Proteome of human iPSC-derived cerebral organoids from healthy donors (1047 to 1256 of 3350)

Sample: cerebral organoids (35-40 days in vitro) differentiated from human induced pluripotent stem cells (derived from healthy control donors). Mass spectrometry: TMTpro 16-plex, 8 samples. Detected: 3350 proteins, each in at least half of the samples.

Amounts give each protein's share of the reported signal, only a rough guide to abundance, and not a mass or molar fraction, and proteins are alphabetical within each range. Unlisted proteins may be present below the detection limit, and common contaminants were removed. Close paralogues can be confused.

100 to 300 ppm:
{"gene": "AASDHPPT", "protein": "L-aminoadipate-semialdehyde dehydrogenase-phosphopantetheinyl transferase"}
{"gene": "ACADVL", "protein": "Very long-chain specific acyl-CoA dehydrogenase, mitochondrial"}
{"gene": "ACTN4", "protein": ""}
{"gene": "ACTR1B", "protein": "Beta-centractin"}
{"gene": "AFG3L2", "protein": "Mitochondrial inner membrane m-AAA protease component AFG3L2"}
{"gene": "AHCYL1", "protein": "S-adenosylhomocysteine hydrolase-like protein 1"}
{"gene": "AHSA1", "protein": "Activator of 90 kDa heat shock protein ATPase homolog 1"}
{"gene": "ALCAM", "protein": "CD166 antigen"}
{"gene": "ALDH5A1", "protein": "Succinate-semialdehyde dehydrogenase, mitochondrial"}
{"gene": "ALYREF", "protein": "THO complex subunit 4"}
{"gene": "ANXA7", "protein": "Annexin A7"}
{"gene": "AP1G2", "protein": "AP-1 complex subunit gamma-like 2"}
{"gene": "AP2A2", "protein": "AP-2 complex subunit alpha-2"}
{"gene": "APRT", "protein": "Adenine phosphoribosyltransferase"}
{"gene": "ARGLU1", "protein": "Arginine and glutamate-rich protein 1"}
{"gene": "ARHGAP1", "protein": "Rho GTPase-activating protein 1"}
{"gene": "ARL3", "protein": "ADP-ribosylation factor-like protein 3"}
{"gene": "ASAH1", "protein": "Acid ceramidase"}
{"gene": "ASNS", "protein": "Asparagine synthetase [glutamine-hydrolyzing]"}
{"gene": "ATAD3A/ATAD3B/ATAD3C", "protein": "ATPase family AAA domain-containing protein 3A"}
{"gene": "ATP1B3", "protein": "Sodium/potassium-transporting ATPase subunit beta-3"}
{"gene": "ATP2B4", "protein": "Plasma membrane calcium-transporting ATPase 4"}
{"gene": "ATP5MG", "protein": "ATP synthase F(0) complex subunit g, mitochondrial"}
{"gene": "ATP5PF", "protein": "ATP synthase peripheral stalk subunit F6, mitochondrial"}
{"gene": "BCL2L2/PABPN1", "protein": "Bcl-2-like protein 2"}
{"gene": "BDH2", "protein": "Dehydrogenase/reductase SDR family member 6"}
{"gene": "BPNT1", "protein": "3'(2'),5'-bisphosphate nucleotidase 1"}
{"gene": "BROX", "protein": "BRO1 domain-containing protein BROX"}
{"gene": "BUD31", "protein": "Protein BUD31 homolog"}
{"gene": "BZW2", "protein": "eIF5-mimic protein 1"}
{"gene": "CAMK2D", "protein": "Calcium/calmodulin-dependent protein kinase type II subunit delta"}
{"gene": "CAPZA2", "protein": "F-actin-capping protein subunit alpha-2"}
{"gene": "CASP3", "protein": "Caspase-3"}
{"gene": "CBX5", "protein": "Chromobox protein homolog 5"}
{"gene": "CDK2AP1/CDK2AP2", "protein": "Cyclin-dependent kinase 2-associated protein 1"}
{"gene": "CETN2", "protein": "Centrin-2"}
{"gene": "CHMP4B/CHMP4C", "protein": "Charged multivesicular body protein 4b"}
{"gene": "CLASP2", "protein": "CLIP-associating protein 2"}
{"gene": "CNBP", "protein": "CCHC-type zinc finger nucleic acid binding protein"}
{"gene": "CNDP2", "protein": "Cytosolic non-specific dipeptidase"}
{"gene": "CNN2", "protein": "Calponin-2"}
{"gene": "COL2A1", "protein": "Collagen alpha-1(II) chain"}
{"gene": "COPS3", "protein": "COP9 signalosome complex subunit 3"}
{"gene": "COPS6", "protein": "COP9 signalosome complex subunit 6"}
{"gene": "COX6C", "protein": "Cytochrome c oxidase subunit 6C"}
{"gene": "COX7A2", "protein": "Cytochrome c oxidase subunit 7A2, mitochondrial"}
{"gene": "CPSF3", "protein": "Cleavage and polyadenylation specificity factor subunit 3"}
{"gene": "CRTAP", "protein": "Cartilage-associated protein"}
{"gene": "CSTB", "protein": "Cystatin-B"}
{"gene": "CTNNBL1", "protein": "Beta-catenin-like protein 1"}
{"gene": "CYB5A", "protein": "Cytochrome b5"}
{"gene": "CYFIP1", "protein": "Cytoplasmic FMR1-interacting protein 1"}
{"gene": "DCK", "protein": "Deoxycytidine kinase"}
{"gene": "DDX42", "protein": "ATP-dependent RNA helicase DDX42"}
{"gene": "DDX6", "protein": "Probable ATP-dependent RNA helicase DDX6"}
{"gene": "DKC1", "protein": "H/ACA ribonucleoprotein complex subunit DKC1"}
{"gene": "DNAJC7", "protein": "DnaJ homolog subfamily C member 7"}
{"gene": "DNPH1", "protein": "5-hydroxymethyl-dUMP N-hydrolase"}
{"gene": "DUT", "protein": "Deoxyuridine 5'-triphosphate nucleotidohydrolase, mitochondrial"}
{"gene": "EEF1A2", "protein": "Elongation factor 1-alpha 2"}
{"gene": "EHD1/EHD3/EHD2", "protein": "EH domain-containing protein 1"}
{"gene": "EIF2S2", "protein": "Eukaryotic translation initiation factor 2 subunit 2"}
{"gene": "EML1", "protein": "Echinoderm microtubule-associated protein-like 1"}
{"gene": "EML4", "protein": "Echinoderm microtubule-associated protein-like 4"}
{"gene": "FAH", "protein": "Fumarylacetoacetase"}
{"gene": "FAHD2A/FAHD2B", "protein": "Oxaloacetate tautomerase FAHD2A, mitochondrial"}
{"gene": "FDFT1", "protein": "Squalene synthase"}
{"gene": "FKBP1A/FKBP1C/FKBP1B", "protein": "Peptidyl-prolyl cis-trans isomerase FKBP1A"}
{"gene": "FKBP2", "protein": "Peptidyl-prolyl cis-trans isomerase FKBP2"}
{"gene": "FREM2", "protein": "FRAS1-related extracellular matrix protein 2"}
{"gene": "G3BP2", "protein": "Ras GTPase-activating protein-binding protein 2"}
{"gene": "G6PD", "protein": "Glucose-6-phosphate 1-dehydrogenase"}
{"gene": "GALM", "protein": "Galactose mutarotase"}
{"gene": "GAP43", "protein": "Neuromodulin"}
{"gene": "GET3", "protein": "ATPase GET3"}
{"gene": "GLUL", "protein": "Glutamine synthetase"}
{"gene": "GNAQ", "protein": "Guanine nucleotide-binding protein G(q) subunit alpha"}
{"gene": "GPS1", "protein": "COP9 signalosome complex subunit 1"}
{"gene": "GPX4", "protein": "Phospholipid hydroperoxide glutathione peroxidase GPX4"}
{"gene": "GRHPR", "protein": "Glyoxylate reductase/hydroxypyruvate reductase"}
{"gene": "GSTA4", "protein": "Glutathione S-transferase A4"}
{"gene": "H3-7", "protein": "Histone H3-7"}
{"gene": "HARS1", "protein": "Histidine--tRNA ligase, cytoplasmic"}
{"gene": "HAT1", "protein": "Histone acetyltransferase type B catalytic subunit"}
{"gene": "HDGFL2", "protein": "Hepatoma-derived growth factor-related protein 2"}
{"gene": "HEXA", "protein": "Beta-hexosaminidase subunit alpha"}
{"gene": "HNRNPH2", "protein": "Heterogeneous nuclear ribonucleoprotein H2"}
{"gene": "HNRNPLL", "protein": "Heterogeneous nuclear ribonucleoprotein L-like"}
{"gene": "HPRT1/PRTFDC1", "protein": "Hypoxanthine-guanine phosphoribosyltransferase"}
{"gene": "HSDL1", "protein": "Inactive hydroxysteroid dehydrogenase-like protein 1"}
{"gene": "IARS2", "protein": "Isoleucine--tRNA ligase, mitochondrial"}
{"gene": "ILK", "protein": "Scaffold protein ILK"}
{"gene": "IRGQ", "protein": "Immunity-related GTPase family Q protein"}
{"gene": "ITGB1", "protein": "Integrin beta-1"}
{"gene": "IVD", "protein": "Isovaleryl-CoA dehydrogenase, mitochondrial"}
{"gene": "KDM3B", "protein": "Lysine-specific demethylase 3B"}
{"gene": "KIF2A/KIF2C", "protein": "Kinesin-like protein KIF2A"}
{"gene": "KIF5C", "protein": "Kinesin heavy chain isoform 5C"}
{"gene": "KPNA1", "protein": "Importin subunit alpha-5"}
{"gene": "KPNA3", "protein": "Importin subunit alpha-4"}
{"gene": "LAMA3", "protein": "Laminin subunit alpha-3"}
{"gene": "LAMP1", "protein": "Lysosome-associated membrane glycoprotein 1"}
{"gene": "LLGL1", "protein": "Lethal(2) giant larvae protein homolog 1"}
{"gene": "LONP1", "protein": "Lon protease homolog, mitochondrial"}
{"gene": "LRRC40", "protein": "Leucine-rich repeat-containing protein 40"}
{"gene": "LSS", "protein": "Lanosterol synthase"}
{"gene": "LUM", "protein": "Lumican"}
{"gene": "MAD2L1", "protein": "Mitotic spindle assembly checkpoint protein MAD2A"}
{"gene": "MAP2", "protein": "Microtubule-associated protein 2"}
{"gene": "MAT2B", "protein": "Methionine adenosyltransferase 2 subunit beta"}
{"gene": "MBD3", "protein": "Methyl-CpG-binding domain protein 3"}
{"gene": "ME2", "protein": "NAD-dependent malic enzyme, mitochondrial"}
{"gene": "MESD", "protein": "LRP chaperone MESD"}
{"gene": "MOGS", "protein": "Mannosyl-oligosaccharide glucosidase"}
{"gene": "MSI1", "protein": "RNA-binding protein Musashi homolog 1"}
{"gene": "MT-CO2", "protein": "Cytochrome c oxidase subunit 2"}
{"gene": "MTTP", "protein": "Microsomal triglyceride transfer protein large subunit"}
{"gene": "NCALD", "protein": "Neurocalcin-delta"}
{"gene": "NCKAP1/NCKAP1L", "protein": "Nck-associated protein 1"}
{"gene": "NDUFA8", "protein": "NADH dehydrogenase [ubiquinone] 1 alpha subcomplex subunit 8"}
{"gene": "NDUFB10", "protein": "NADH dehydrogenase [ubiquinone] 1 beta subcomplex subunit 10"}
{"gene": "NDUFS1", "protein": "NADH-ubiquinone oxidoreductase 75 kDa subunit, mitochondrial"}
{"gene": "NDUFS3", "protein": "NADH dehydrogenase [ubiquinone] iron-sulfur protein 3, mitochondrial"}
{"gene": "NEDD8", "protein": "Ubiquitin-like protein NEDD8"}
{"gene": "NIT2", "protein": "Omega-amidase NIT2"}
{"gene": "NPLOC4", "protein": "Nuclear protein localization protein 4 homolog"}
{"gene": "NXN", "protein": "Nucleoredoxin"}
{"gene": "PACSIN2", "protein": "Protein kinase C and casein kinase substrate in neurons protein 2"}
{"gene": "PCMT1", "protein": "Protein-L-isoaspartate(D-aspartate) O-methyltransferase"}
{"gene": "PEA15", "protein": "Astrocytic phosphoprotein PEA-15"}
{"gene": "PEPD", "protein": "Xaa-Pro dipeptidase"}
{"gene": "PFDN5", "protein": "Prefoldin subunit 5"}
{"gene": "PGM5", "protein": "Phosphoglucomutase-like protein 5"}
{"gene": "PHF6", "protein": "PHD finger protein 6"}
{"gene": "PLAA", "protein": "Phospholipase A-2-activating protein"}
{"gene": "PLOD3", "protein": "Multifunctional procollagen lysine hydroxylase and glycosyltransferase LH3"}
{"gene": "PLPBP", "protein": "Pyridoxal phosphate homeostasis protein"}
{"gene": "PPA2", "protein": "Inorganic pyrophosphatase 2, mitochondrial"}
{"gene": "PPAT", "protein": "Amidophosphoribosyltransferase"}
{"gene": "PPME1", "protein": "Protein phosphatase methylesterase 1"}
{"gene": "PPP2R5D/PPP2R5B", "protein": "Serine/threonine-protein phosphatase 2A 56 kDa regulatory subunit delta isoform"}
{"gene": "PPP6C", "protein": "Serine/threonine-protein phosphatase 6 catalytic subunit"}
{"gene": "PPT1", "protein": "Palmitoyl-protein thioesterase 1"}
{"gene": "PRKAR1A", "protein": "cAMP-dependent protein kinase type I-alpha regulatory subunit"}
{"gene": "PRMT5", "protein": "Protein arginine N-methyltransferase 5"}
{"gene": "PRXL2A", "protein": "Peroxiredoxin-like 2A"}
{"gene": "PSMD5", "protein": "26S proteasome non-ATPase regulatory subunit 5"}
{"gene": "PSMD7", "protein": "26S proteasome non-ATPase regulatory subunit 7"}
{"gene": "PTGR1", "protein": "Prostaglandin reductase 1"}
{"gene": "PTK7", "protein": "Inactive tyrosine-protein kinase 7"}
{"gene": "PTPN11", "protein": "Tyrosine-protein phosphatase non-receptor type 11"}
{"gene": "PYCR1", "protein": "Pyrroline-5-carboxylate reductase 1, mitochondrial"}
{"gene": "PYGL", "protein": "Glycogen phosphorylase, liver form"}
{"gene": "QKI", "protein": "KH domain-containing RNA-binding protein QKI"}
{"gene": "RAB18", "protein": "Ras-related protein Rab-18"}
{"gene": "RAB5C", "protein": "Ras-related protein Rab-5C"}
{"gene": "RALA", "protein": "Ras-related protein Ral-A"}
{"gene": "RALB", "protein": "Ras-related protein Ral-B"}
{"gene": "RBM25", "protein": "RNA-binding protein 25"}
{"gene": "ROCK2", "protein": "Rho-associated protein kinase 2"}
{"gene": "RPA3", "protein": "Replication protein A 14 kDa subunit"}
{"gene": "RPS21", "protein": "Small ribosomal subunit protein eS21"}
{"gene": "RPS24", "protein": "Small ribosomal subunit protein eS24"}
{"gene": "RPS29", "protein": "Small ribosomal subunit protein uS14"}
{"gene": "RPS6KA3/RPS6KA2", "protein": "Ribosomal protein S6 kinase alpha-3"}
{"gene": "SACM1L", "protein": "Phosphatidylinositol-3-phosphatase SAC1"}
{"gene": "SEC13", "protein": "Protein SEC13 homolog"}
{"gene": "SEC62", "protein": "Translocation protein SEC62"}
{"gene": "SELENOF", "protein": "Selenoprotein F"}
{"gene": "SF1", "protein": "Splicing factor 1"}
{"gene": "SLC25A11", "protein": "Mitochondrial 2-oxoglutarate/malate carrier protein"}
{"gene": "SLC25A24", "protein": "Mitochondrial adenyl nucleotide antiporter SLC25A24"}
{"gene": "SLC2A3/SLC2A14", "protein": "Solute carrier family 2, facilitated glucose transporter member 3"}
{"gene": "SLC44A2", "protein": "Choline transporter-like protein 2"}
{"gene": "SLK", "protein": "STE20-like serine/threonine-protein kinase"}
{"gene": "SMARCC1", "protein": "SWI/SNF complex subunit SMARCC1"}
{"gene": "SMU1", "protein": "WD40 repeat-containing protein SMU1"}
{"gene": "SNCG", "protein": "Gamma-synuclein"}
{"gene": "SNRPC", "protein": "U1 small nuclear ribonucleoprotein C"}
{"gene": "SNW1", "protein": "SNW domain-containing protein 1"}
{"gene": "SPARC", "protein": "SPARC"}
{"gene": "SPTBN2", "protein": "Spectrin beta chain, non-erythrocytic 2"}
{"gene": "SRC/MST1R/FRK/…", "protein": "Proto-oncogene tyrosine-protein kinase Src"}
{"gene": "SRM", "protein": "Spermidine synthase"}
{"gene": "SRP9", "protein": "Signal recognition particle 9 kDa protein"}
{"gene": "SRSF5", "protein": "Serine/arginine-rich splicing factor 5"}
{"gene": "SSR1", "protein": "Translocon-associated protein subunit alpha"}
{"gene": "STRBP", "protein": "Spermatid perinuclear RNA-binding protein"}
{"gene": "SUGP2", "protein": "SURP and G-patch domain-containing protein 2"}
{"gene": "TBCD", "protein": "Tubulin-specific chaperone D"}
{"gene": "TIMM44", "protein": "Mitochondrial import inner membrane translocase subunit TIM44"}
{"gene": "TLN2", "protein": "Talin-2"}
{"gene": "TM9SF3", "protein": "Transmembrane 9 superfamily member 3"}
{"gene": "TMEM43", "protein": "Transmembrane protein 43"}
{"gene": "TMSB4X", "protein": "Thymosin beta-4"}
{"gene": "TNC", "protein": "Tenascin"}
{"gene": "TOMM40", "protein": "Mitochondrial import receptor subunit TOM40 homolog"}
{"gene": "TUBB8", "protein": "Tubulin beta-8 chain"}
{"gene": "U2SURP", "protein": "U2 snRNP-associated SURP motif-containing protein"}
{"gene": "UBAP2L", "protein": "Ubiquitin-associated protein 2-like"}
{"gene": "UBE2K", "protein": "Ubiquitin-conjugating enzyme E2 K"}
{"gene": "UBL5", "protein": "Ubiquitin-like protein 5"}
{"gene": "UFC1", "protein": "Ubiquitin-fold modifier-conjugating enzyme 1"}
{"gene": "VAMP3", "protein": "Vesicle-associated membrane protein 3"}
{"gene": "VAT1L", "protein": "Synaptic vesicle membrane protein VAT-1 homolog-like"}
{"gene": "VIL1", "protein": "Villin-1"}
{"gene": "WDR5/WDR5B", "protein": "WD repeat-containing protein 5"}
{"gene": "XPO5", "protein": "Exportin-5"}
{"gene": "XRCC1", "protein": "DNA repair protein XRCC1"}
{"gene": "ZNF326", "protein": "DBIRD complex subunit ZNF326"}